## Polar metabolites and fatty acids in human cerebrospinal fluid from patients with secondary progressive multiple sclerosis before neural stem cell transplantation (negative ion mode)

People with secondary progressive multiple sclerosis in a phase I trial of intracerebroventricular allogeneic human neural stem cell transplantation gave cerebrospinal fluid by lumbar puncture at the start of a run-in period, before treatment. Metabolites were extracted with a cold methanol, acetonitrile and water mixture and profiled by untargeted negative-mode LC-MS, which favours organic acids, sugars and free fatty acids.

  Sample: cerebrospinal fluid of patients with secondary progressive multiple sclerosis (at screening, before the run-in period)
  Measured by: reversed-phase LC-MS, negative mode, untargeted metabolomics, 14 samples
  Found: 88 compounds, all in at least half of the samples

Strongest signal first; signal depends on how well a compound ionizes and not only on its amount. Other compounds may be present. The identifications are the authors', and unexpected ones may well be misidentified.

| Rank | Metabolite | Detected in |
| --- | --- | --- |
| 1 | Citric acid | 14/14 |
| 2 | Lactic acid | 14/14 |
| 3 | FA 16:0 | 14/14 |
| 4 | Ascorbic acid | 14/14 |
| 5 | Glucose | 14/14 |
| 6 | FA 10:0 | 14/14 |
| 7 | FA 18:0 | 14/14 |
| 8 | FA 9:0 | 14/14 |
| 9 | Sugar alcohol | 14/14 |
| 10 | FA 14:0 | 14/14 |
| 11 | Pyruvic acid | 14/14 |
| 12 | Dehydroascorbic acid | 14/14 |
| 13 | Arabitol or Xylitol or Ribitol | 14/14 |
| 14 | Uric acid | 14/14 |
| 15 | FA 16:1 | 14/14 |
| 16 | FA 18:1 | 14/14 |
| 17 | N-Acetylneuraminic acid | 14/14 |
| 18 | FA 14:1 | 14/14 |
| 19 | FA 12:0 | 14/14 |
| 20 | Fumaric acid | 14/14 |
| 21 | Pentose | 14/14 |
| 22 | FA 18:2 | 14/14 |
| 23 | Glycolic acid | 14/14 |
| 24 | Glycerol 3-phosphate | 14/14 |
| 25 | Histidine | 14/14 |
| 26 | UDP | 14/14 |
| 27 | 2-Hydroxyglutaric acid | 14/14 |
| 28 | FA 7:0 | 14/14 |
| 29 | FA 8:0 | 14/14 |
| 30 | Threonine | 14/14 |
| 31 | Phosphate | 14/14 |
| 32 | FA 6:0 | 14/14 |
| 33 | Homocarnosine | 14/14 |
| 34 | Malic acid | 14/14 |
| 35 | FA 4:0 | 14/14 |
| 36 | Cystine | 14/14 |
| 37 | Oxaloacetic acid | 14/14 |
| 38 | Succinic acid | 14/14 |
| 39 | 3-Methyldioxyindole | 14/14 |
| 40 | Glycine | 14/14 |
| 41 | 2-Oxoglutaric acid | 14/14 |
| 42 | Phosphocreatine | 14/14 |
| 43 | FA 22:6 | 14/14 |
| 44 | Hexose phosphate | 14/14 |
| 45 | FA 20:4 | 14/14 |
| 46 | Serine | 14/14 |
| 47 | N-Succinyl-glutamate 5-semialdehyde | 14/14 |
| 48 | Pantothenic acid | 14/14 |
| 49 | Aspartic acid | 14/14 |
| 50 | FA 18:3 | 14/14 |
| 51 | FA 5:0 | 14/14 |
| 52 | Adenine | 14/14 |
| 53 | Hydroxyindoleacetylglycine | 14/14 |
| 54 | 6-Hydroxykynurenic acid | 14/14 |
| 55 | Pantetheine 4'-phosphate | 12/14 |
| 56 | Cysteinylglycine | 14/14 |
| 57 | Argininosuccinic acid | 14/14 |
| 58 | 2',3'-Cyclic CMP | 13/14 |
| 59 | FA 20:5 | 13/14 |
| 60 | 5-Hydroxyindoleacetic acid | 13/14 |
| 61 | 2-Aminomuconic acid | 11/14 |
| 62 | ATP | 14/14 |
| 63 | 4'-Phosphopantothenic acid | 13/14 |
| 64 | Quinolinic acid | 12/14 |
| 65 | 6-Phosphogluconic acid | 10/14 |
| 66 | Thymidine | 13/14 |
| 67 | Cysteic acid | 14/14 |
| 68 | Phosphoethanolamine | 14/14 |
| 69 | Maltose or Sucrose | 10/14 |
| 70 | Carnosine | 13/14 |
| 71 | Uracil | 14/14 |
| 72 | dAMP | 9/14 |
| 73 | S-Glutathionylcysteine | 11/14 |
| 74 | FA 20:3 | 13/14 |
| 75 | dCMP | 12/14 |
| 76 | Pyridoxamine 5'-phosphate | 12/14 |
| 77 | CTP | 14/14 |
| 78 | 5-Hydroxyisouric acid | 11/14 |
| 79 | gamma-Glutamyltaurine | 12/14 |
| 80 | NADH | 9/14 |
| 81 | Sphinganine 1-phosphate | 14/14 |
| 82 | Allantoin | 14/14 |
| 83 | Glyceraldehyde 3-phosphate or Dihydroxyacetone phosphate | 10/14 |
| 84 | Indolepyruvic acid | 14/14 |
| 85 | Indole-3-acetic acid | 14/14 |
| 86 | Indole | 10/14 |
| 87 | S1P | 7/14 |
| 88 | 2-Phosphoglyceric acid or 3-Phosphoglyceric acid | 7/14 |

Citrate, lactate, glucose and ascorbate are among the strongest signals, consistent with cerebrospinal fluid, where ascorbate is actively concentrated relative to plasma. Saturated free fatty acids such as palmitate and stearate are also prominent, and ubiquitous saturated fatty acids can partly come from laboratory plastics and solvents. Some compounds are reported only as classes, such as a generic sugar alcohol or pentose.